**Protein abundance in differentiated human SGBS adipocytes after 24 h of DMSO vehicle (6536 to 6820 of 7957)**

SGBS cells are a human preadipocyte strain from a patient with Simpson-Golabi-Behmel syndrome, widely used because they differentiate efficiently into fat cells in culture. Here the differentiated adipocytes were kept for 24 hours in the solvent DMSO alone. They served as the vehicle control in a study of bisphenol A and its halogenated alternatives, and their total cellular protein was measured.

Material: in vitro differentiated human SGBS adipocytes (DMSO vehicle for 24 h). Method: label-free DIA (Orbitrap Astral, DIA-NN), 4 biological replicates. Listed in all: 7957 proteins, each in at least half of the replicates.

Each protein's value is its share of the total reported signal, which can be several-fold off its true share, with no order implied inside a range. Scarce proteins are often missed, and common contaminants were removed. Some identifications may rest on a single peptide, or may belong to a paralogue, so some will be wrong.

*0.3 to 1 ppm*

| symbol | protein name |
| --- | --- |
| AATF | Protein AATF |
| ACTR5 | Actin-related protein 5 |
| ADAP1 | Arf-GAP with dual PH domain-containing protein 1 |
| ADGRL1 | Adhesion G protein-coupled receptor L1 |
| ADRA2A | Alpha-2A adrenergic receptor |
| AGAP1 | Arf-GAP with GTPase, ANK repeat and PH domain-containing protein 1 |
| AGTPBP1 | Cytosolic carboxypeptidase 1 |
| ALKBH6 | Probable RNA/DNA demethylase ALKBH6 |
| AMD1 | S-adenosylmethionine decarboxylase proenzyme |
| ANKRD13B | Ankyrin repeat domain-containing protein 13B |
| ANKRD46 | Ankyrin repeat domain-containing protein 46 |
| APH1A | Gamma-secretase subunit APH-1A |
| ARHGAP21 | Rho GTPase-activating protein 21 |
| ARHGAP26 | Rho GTPase-activating protein 26 |
| ARHGDIB | Rho GDP-dissociation inhibitor 2 |
| ARHGEF5 | Rho guanine nucleotide exchange factor 5 |
| ARID3A | AT-rich interactive domain-containing protein 3A |
| ARL15 | ADP-ribosylation factor-like protein 15 |
| ARL5A | ADP-ribosylation factor-like protein 5A |
| ARSK | Arylsulfatase K |
| ASB1 | Ankyrin repeat and SOCS box protein 1 |
| ASB6 | Ankyrin repeat and SOCS box protein 6 |
| ASH2L | Set1/Ash2 histone methyltransferase complex subunit ASH2 |
| ATAT1 | Alpha-tubulin N-acetyltransferase 1 |
| ATF6B | Cyclic AMP-dependent transcription factor ATF-6 beta |
| ATOSB | Atos homolog protein B |
| ATP10A | Phospholipid-transporting ATPase VA |
| ATP11A | Phospholipid-transporting ATPase IH |
| ATR | Serine/threonine-protein kinase ATR |
| AURKAIP1 | Small ribosomal subunit protein mS38 |
| B3GNTL1 | Queuosine-tRNA galactosyltransferase |
| BCL2L1 | Bcl-2-like protein 1 |
| BCL9L | B-cell CLL/lymphoma 9-like protein |
| BTN2A1 | Butyrophilin subfamily 2 member A1 |
| C1orf174 | UPF0688 protein C1orf174 |
| C9orf78 | Splicing factor C9orf78 |
| CA13 | Carbonic anhydrase 13 |
| CABLES1 | CDK5 and ABL1 enzyme substrate 1 |
| CASC3 | Protein CASC3 |
| CCDC102A | Coiled-coil domain-containing protein 102A |
| CCDC117 | Coiled-coil domain-containing protein 117 |
| CCDC9B | Coiled-coil domain-containing protein 9B |
| CDC40 | Pre-mRNA-processing factor 17 |
| CDYL | Chromodomain Y-like protein |
| CEP131 | Centrosomal protein of 131 kDa |
| CFAP410 | Cilia- and flagella-associated protein 410 |
| CHN1 | N-chimaerin |
| CTU2 | Cytoplasmic tRNA 2-thiolation protein 2 |
| CXXC1 | CXXC-type zinc finger protein 1 |
| CYP27A1 | Sterol 26-hydroxylase, mitochondrial |
| CYTH3 | Cytohesin-3 |
| DCAF10 | DDB1- and CUL4-associated factor 10 |
| DCK | Deoxycytidine kinase |
| DDO | D-aspartate oxidase |
| DDX31 | ATP-dependent DNA helicase DDX31 |
| DDX49 | Probable ATP-dependent RNA helicase DDX49 |
| DDX55 | ATP-dependent RNA helicase DDX55 |
| DENND4B | DENN domain-containing protein 4B |
| DEPDC5 | GATOR1 complex protein DEPDC5 |
| DESI1 | Desumoylating isopeptidase 1 |
| DIXDC1 | Dixin |
| DMPK | Myotonin-protein kinase |
| DNAJC14 | DnaJ homolog subfamily C member 14 |
| DNAJC17 | DnaJ homolog subfamily C member 17 |
| DUSP11 | RNA/RNP complex-1-interacting phosphatase |
| DVL1 | Segment polarity protein dishevelled homolog DVL-1 |
| EEF1AKMT1 | EEF1A lysine methyltransferase 1 |
| EFEMP2 | EGF-containing fibulin-like extracellular matrix protein 2 |
| EIF1AD | Probable RNA-binding protein EIF1AD |
| ELP5 | Elongator complex protein 5 |
| ENGASE | Cytosolic endo-beta-N-acetylglucosaminidase |
| EPHB3 | Ephrin type-B receptor 3 |
| ERH | Enhancer of rudimentary homolog |
| ERN1 | Serine/threonine-protein kinase/endoribonuclease IRE1 |
| ERO1B | ERO1-like protein beta |
| ESPNL | Espin-like protein |
| FABP9 | Fatty acid-binding protein 9 |
| FAM151B | Protein FAM151B |
| FAM171A1 | Protein FAM171A1 |
| FAT4 | Protocadherin Fat 4 |
| FBLN5 | Fibulin-5 |
| FBXL4 | F-box/LRR-repeat protein 4 |
| FCHSD1 | F-BAR and double SH3 domains protein 1 |
| FHIP1B | FHF complex subunit HOOK-interacting protein 1B |
| FLRT2 | Leucine-rich repeat transmembrane protein FLRT2 |
| FZD4 | Frizzled-4 |
| FZR1 | Fizzy-related protein homolog |
| GARRE1 | Granule associated Rac and RHOG effector protein 1 |
| GASK1B | Golgi-associated kinase 1B |
| GEMIN2 | Gem-associated protein 2 |
| GGNBP2 | Gametogenetin-binding protein 2 |
| GMEB1 | Glucocorticoid modulatory element-binding protein 1 |
| GPATCH2L | G patch domain-containing protein 2-like |
| GPN2 | GPN-loop GTPase 2 |
| GRK6 | G protein-coupled receptor kinase 6 |
| GRPEL2 | GrpE protein homolog 2, mitochondrial |
| GSTCD | Glutathione S-transferase C-terminal domain-containing protein |
| HDAC10 | Polyamine deacetylase HDAC10 |
| HMG20A | High mobility group protein 20A |
| HSPB7 | Heat shock protein beta-7 |
| ICAM1 | Intercellular adhesion molecule 1 |
| IFT27 | Intraflagellar transport protein 27 homolog |
| IFT70A | Intraflagellar transport protein 70A |
| IFT74 | Intraflagellar transport protein 74 homolog |
| IL1B | Interleukin-1 beta |
| IMP4 | U3 small nucleolar ribonucleoprotein protein IMP4 |
| INO80 | Chromatin-remodeling ATPase INO80 |
| INSIG2 | Insulin-induced gene 2 protein |
| INTS2 | Integrator complex subunit 2 |
| IRF2BP2 | Interferon regulatory factor 2-binding protein 2 |
| ISLR | Immunoglobulin superfamily containing leucine-rich repeat protein |
| JAG1 | Protein jagged-1 |
| JUND | Transcription factor JunD |
| KATNA1 | Katanin p60 ATPase-containing subunit A1 |
| KCT2 | Keratinocyte-associated transmembrane protein 2 |
| KDM4A | Lysine-specific demethylase 4A |
| KHNYN | Protein KHNYN |
| KNOP1 | Lysine-rich nucleolar protein 1 |
| LARP1B | La-related protein 1B |
| LDAF1 | Lipid droplet assembly factor 1 |
| LEPROTL1 | Leptin receptor overlapping transcript-like 1 |
| LIMS3/LIMS4 | LIM and senescent cell antigen-like-containing domain protein 3 |
| LIPT2 | Octanoyl-[acyl-carrier-protein]:protein N-octanoyltransferase LIPT2, mitochondrial |
| LRRC8A | Volume-regulated anion channel subunit LRRC8A |
| LRWD1 | Leucine-rich repeat and WD repeat-containing protein 1 |
| LSM3 | U6 snRNA-associated Sm-like protein LSm3 |
| LTBR | Tumor necrosis factor receptor superfamily member 3 |
| LVRN | Aminopeptidase Q |
| LYNX1 | Ly-6/neurotoxin-like protein 1 |
| MAP2K5 | Dual specificity mitogen-activated protein kinase kinase 5 |
| MAP4K2 | Mitogen-activated protein kinase kinase kinase kinase 2 |
| MARF1 | Meiosis regulator and mRNA stability factor 1 |
| MCM6 | DNA replication licensing factor MCM6 |
| MED12 | Mediator of RNA polymerase II transcription subunit 12 |
| MED23 | Mediator of RNA polymerase II transcription subunit 23 |
| MEF2D | Myocyte-specific enhancer factor 2D |
| MFSD6 | Major facilitator superfamily domain-containing protein 6 |
| MIB2 | E3 ubiquitin-protein ligase MIB2 |
| MKNK1 | MAP kinase-interacting serine/threonine-protein kinase 1 |
| MKRN1 | E3 ubiquitin-protein ligase makorin-1 |
| MLKL | Mixed lineage kinase domain-like protein |
| MORC2 | ATPase MORC2 |
| MPHOSPH8 | M-phase phosphoprotein 8 |
| MTHFD2L | Bifunctional methylenetetrahydrofolate dehydrogenase/cyclohydrolase 2, mitochondrial |
| MVB12B | Multivesicular body subunit 12B |
| MYL3 | Myosin light chain 3 |
| NAB1 | NGFI-A-binding protein 1 |
| NAV3 | Neuron navigator 3 |
| NDUFA4L2 | NADH dehydrogenase [ubiquinone] 1 alpha subcomplex subunit 4-like 2 |
| NECTIN1 | Nectin-1 |
| NFAT5 | Nuclear factor of activated T-cells 5 |
| NFIB | Nuclear factor 1 B-type |
| NGRN | Neugrin |
| NHS | Actin remodeling regulator NHS |
| NIPBL | Nipped-B-like protein |
| NOL8 | Nucleolar protein 8 |
| NR2C2 | Nuclear receptor subfamily 2 group C member 2 |
| NSUN6 | tRNA (cytosine(72)-C(5))-methyltransferase NSUN6 |
| NVL | Nuclear valosin-containing protein-like |
| OSBPL6 | Oxysterol-binding protein-related protein 6 |
| OTUD1 | OTU domain-containing protein 1 |
| PAOX | Peroxisomal N(1)-acetyl-spermine/spermidine oxidase |
| PDK3 | [Pyruvate dehydrogenase (acetyl-transferring)] kinase isozyme 3, mitochondrial |
| PHACTR4 | Phosphatase and actin regulator 4 |
| PHC2 | Polyhomeotic-like protein 2 |
| PHC3 | Polyhomeotic-like protein 3 |
| PHF2 | Lysine-specific demethylase PHF2 |
| PHF23 | PHD finger protein 23 |
| PHF6 | PHD finger protein 6 |
| PIGV | GPI alpha-1,6-mannosyltransferase 2 |
| PKD1 | Polycystin-1 |
| PLCB1 | 1-phosphatidylinositol 4,5-bisphosphate phosphodiesterase beta-1 |
| PLEKHM1 | Pleckstrin homology domain-containing family M member 1 |
| PLIN5 | Perilipin-5 |
| PNISR | Arginine/serine-rich protein PNISR |
| PNPLA4 | Patatin-like phospholipase domain-containing protein 4 |
| PNPLA7 | Patatin-like phospholipase domain-containing protein 7 |
| POLR1B | DNA-directed RNA polymerase I subunit RPA2 |
| POLR2M | DNA-directed RNA polymerase II subunit GRINL1A |
| POLR3F | DNA-directed RNA polymerase III subunit RPC6 |
| PPHLN1 | Periphilin-1 |
| PPP4R3B | Serine/threonine-protein phosphatase 4 regulatory subunit 3B |
| PPT2 | Lysosomal thioesterase PPT2 |
| PRKRIP1 | PRKR-interacting protein 1 |
| PRPF38A | Pre-mRNA-splicing factor 38A |
| PRPF40B | Pre-mRNA-processing factor 40 homolog B |
| PRR15 | Proline-rich protein 15 |
| PSMB9 | Proteasome subunit beta type-9 |
| PTPN2 | Tyrosine-protein phosphatase non-receptor type 2 |
| RAB3IP | Rab-3A-interacting protein |
| RAB40C | Ras-related protein Rab-40C |
| RAB5IF | GEL complex subunit OPTI |
| RAMAC | RNA guanine-N7 methyltransferase activating subunit |
| RASAL2 | Ras GTPase-activating protein nGAP |
| RBL2 | Retinoblastoma-like protein 2 |
| RBM5 | RNA-binding protein 5 |
| RBX1 | E3 ubiquitin-protein ligase RBX1 |
| RCBTB1 | RCC1 and BTB domain-containing protein 1 |
| RGPD4 | RanBP2-like and GRIP domain-containing protein 4 |
| RIN3 | Ras and Rab interactor 3 |
| RIOX2 | Ribosomal oxygenase 2 |
| RLBP1 | Retinaldehyde-binding protein 1 |
| RNASE4 | Ribonuclease 4 |
| RNASEH2B | Ribonuclease H2 subunit B |
| RNASET2 | Ribonuclease T2 |
| RNF167 | E3 ubiquitin-protein ligase RNF167 |
| RNF26 | E3 ubiquitin-protein ligase RNF26 |
| RNF41 | E3 ubiquitin-protein ligase NRDP1 |
| RNFT1 | E3 ubiquitin-protein ligase RNFT1 |
| SBNO1 | Protein strawberry notch homolog 1 |
| SELENOT | Thioredoxin reductase-like selenoprotein T |
| SETDB1 | Histone-lysine N-methyltransferase SETDB1 |
| SH2B3 | SH2B adapter protein 3 |
| SLC25A23 | Mitochondrial adenyl nucleotide antiporter SLC25A23 |
| SLC25A29 | Mitochondrial basic amino acids transporter |
| SLC39A3 | Zinc transporter ZIP3 |
| SLC52A2 | Solute carrier family 52, riboflavin transporter, member 2 |
| SLX9 | Ribosome biogenesis protein SLX9 homolog |
| SMC2 | Structural maintenance of chromosomes protein 2 |
| SMG7 | Nonsense-mediated mRNA decay factor SMG7 |
| SMURF1 | E3 ubiquitin-protein ligase SMURF1 |
| SNAP47 | Synaptosomal-associated protein 47 |
| SNX16 | Sorting nexin-16 |
| SOX9 | Transcription factor SOX-9 |
| SPON1 | Spondin-1 |
| SRXN1 | Sulfiredoxin-1 |
| SSPN | Sarcospan |
| ST6GALNAC4 | Alpha-N-acetyl-neuraminyl-2,3-beta-galactosyl-1,3-N-acetyl-galactosaminide alpha-2,6-sialyltransferase |
| STARD10 | START domain-containing protein 10 |
| STXBP6 | Syntaxin-binding protein 6 |
| SUFU | Suppressor of fused homolog |
| SURF2 | Surfeit locus protein 2 |
| TAF10 | Transcription initiation factor TFIID subunit 10 |
| TANK | TRAF family member-associated NF-kappa-B activator |
| TBC1D7 | TBC1 domain family member 7 |
| TDRD3 | Tudor domain-containing protein 3 |
| TEAD1 | Transcriptional enhancer factor TEF-1 |
| TGFB1 | Transforming growth factor beta-1 proprotein |
| TIMM9 | Mitochondrial import inner membrane translocase subunit Tim9 |
| TIMP4 | Metalloproteinase inhibitor 4 |
| TMCO3 | Transmembrane and coiled-coil domain-containing protein 3 |
| TMEM131L | Transmembrane protein 131-like |
| TMEM141 | Transmembrane protein 141 |
| TMEM185B | Transmembrane protein 185B |
| TMEM219 | Insulin-like growth factor-binding protein 3 receptor |
| TMEM258 | Dolichyl-diphosphooligosaccharide--protein glycosyltransferase subunit TMEM258 |
| TMEM38A | Trimeric intracellular cation channel type A |
| TMEM47 | Transmembrane protein 47 |
| TNFRSF21 | Tumor necrosis factor receptor superfamily member 21 |
| TOE1 | Target of EGR1 protein 1 |
| TRABD2A | Metalloprotease TIKI1 |
| TRIM33 | E3 ubiquitin-protein ligase TRIM33 |
| TRIM65 | E3 ubiquitin-protein ligase TRIM65 |
| TRIM68 | E3 ubiquitin-protein ligase TRIM68 |
| TRMT61A | tRNA (adenine(58)-N(1))-methyltransferase catalytic subunit TRMT61A |
| TRPT1 | tRNA 2'-phosphotransferase 1 |
| TRPV2 | Transient receptor potential cation channel subfamily V member 2 |
| TSC22D2 | TSC22 domain family protein 2 |
| TSPAN15 | Tetraspanin-15 |
| TTC3 | E3 ubiquitin-protein ligase TTC3 |
| TYW3 | tRNA wybutosine-synthesizing protein 3 homolog |
| UGCG | Ceramide glucosyltransferase |
| UHRF2 | E3 ubiquitin-protein ligase UHRF2 |
| ULK1 | Serine/threonine-protein kinase ULK1 |
| UNC119 | Protein unc-119 homolog A |
| USP28 | Ubiquitin carboxyl-terminal hydrolase 28 |
| UXS1 | UDP-glucuronic acid decarboxylase 1 |
| VPS9D1 | VPS9 domain-containing protein 1 |
| WDCP | WD repeat and coiled-coil-containing protein |
| WDR4 | tRNA (guanine-N(7)-)-methyltransferase non-catalytic subunit WDR4 |
| WDR55 | WD repeat-containing protein 55 |
| WDR70 | WD repeat-containing protein 70 |
| WDR89 | WD repeat-containing protein 89 |
| WNT5B | Protein Wnt-5b |
| WRAP53 | Telomerase Cajal body protein 1 |
| WWP2 | NEDD4-like E3 ubiquitin-protein ligase WWP2 |
| XPC | DNA repair protein complementing XP-C cells |
| ZBTB1 | Zinc finger and BTB domain-containing protein 1 |
| ZBTB7A | Zinc finger and BTB domain-containing protein 7A |
| ZDHHC13 | Palmitoyltransferase ZDHHC13 |
| ZDHHC18 | Palmitoyltransferase ZDHHC18 |
| ZHX2 | Zinc fingers and homeoboxes protein 2 |
| ZNF787 | Zinc finger protein 787 |
| ZNF846 | Zinc finger protein 846 |
| ZNHIT2 | Zinc finger HIT domain-containing protein 2 |